== Saccharomyces cerevisiae CTP synthase 2 (URA8) ==

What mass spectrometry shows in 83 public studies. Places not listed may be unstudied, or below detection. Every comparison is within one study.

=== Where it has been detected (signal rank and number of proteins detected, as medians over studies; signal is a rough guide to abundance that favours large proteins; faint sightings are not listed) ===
• cultured cells | #980 of 3200 (75 studies, middle half 780 to 1300)
• meiotic cells | #910 of 2600 (1 study)
• colonies | #1500 of 2500 (1 study)

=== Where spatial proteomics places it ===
• cytosol | yeast cells

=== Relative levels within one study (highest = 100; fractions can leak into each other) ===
• fractions of cultured cells: whole 100, crude membranes 35, carbonate-washed membranes 30, ER membranes, Rtn1 immunoisolation 20

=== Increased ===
• Saccharomyces cerevisiae chemostat cultures at dilution rate 0.2 per hour | nitrogen limitation (C/N 30) vs carbon limitation | 1.3-fold (n=2)
• Saccharomyces cerevisiae chemostat cultures at dilution rate 0.2 per hour | nitrogen limitation (C/N 50) vs carbon limitation | 1.4-fold (n=2)
• chromatin fraction of alpha-factor G1-arrested Saccharomyces cerevisiae cells | Zeocin vs untreated, in wild-type cells | 1.4-fold (n=3)
• Saccharomyces cerevisiae cells | 42 °C for 60 min vs 25 °C, Hsf1-depleted Msn2/4-deleted cells | quantified only in Mutant pellet 42C (n=3)
• Saccharomyces cerevisiae BY4741 rrp6 deletion cells vs Saccharomyces cerevisiae BY4741 wild-type cells | rrp6 deletion vs wild type, both naive | 1.6-fold (n=4)
• Saccharomyces cerevisiae BY4741 cells grown in YPD | 41°C for 4 h vs 25°C, in wild-type | 3.1-fold (n=3)
• formaldehyde cross-linked total lysate (low-speed clarified) of Saccharomyces cerevisiae cells expressing Myc-tagged Tpk3 | heat stress (39 C) vs unstressed | 1.6-fold (n=3)
• Saccharomyces cerevisiae BY4741 cells | 2 h glycerol at 37°C vs glucose, wild type | 1.6-fold (n=4)
• clarified lysate of Saccharomyces cerevisiae BY4742 cells from log-phase culture | desiccated and rehydrated soluble fraction vs total lysate | 1.8-fold (n=3)
• Saccharomyces cerevisiae cells | ethanol vs glucose as carbon source, wild type | 2-fold (n=4)

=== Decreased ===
• BY4741 yeast cells | NatA knockout vs wild type, both grown on glycerol | 1.6-fold (n=3)
• diploid wine yeast Saccharomyces cerevisiae cultures grown in the glycerol evolution medium (glycerol, phenylalanine, threonine) | glycerol-evolved clones vs parental strain, grown in the glycerol evolution medium | 1.9-fold (n=3)
• sucrose gradient fractions of formaldehyde-crosslinked cytoplasmic extracts from Saccharomyces cerevisiae BY4741 cells | 10 mM 3-AT (15 min) vs untreated, monosome fraction | quantified only in F1 unstressed (n=4)

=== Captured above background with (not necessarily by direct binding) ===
• anti-HA pull-downs from Saccharomyces cerevisiae cell lysates | HA-PUB1 WT pull-down vs background control pull-down | 3.2-fold (n=5)
• anti-HA pull-downs from Saccharomyces cerevisiae cell lysates | HA-PUB1 mutant N pull-down vs background control pull-down | 3.9-fold (n=5)

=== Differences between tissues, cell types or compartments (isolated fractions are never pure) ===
• Saccharomyces cerevisiae cells expressing Elo3 bait grown in SCD complete medium | Elo3-isolated ER membranes vs whole cell lysate | 1.9-fold lower (n=3)
• Saccharomyces cerevisiae cells expressing Rtn1 bait grown in SCD complete medium | Rtn1-isolated ER membranes vs whole cell lysate | 1.6-fold lower (n=3)

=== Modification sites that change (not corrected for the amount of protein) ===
• S572 phosphorylation (P38627): Saccharomyces cerevisiae cells grown in SD medium | 8 days of starvation vs exponential growth, both untreated | quantified only in day 8 untreated (n=3)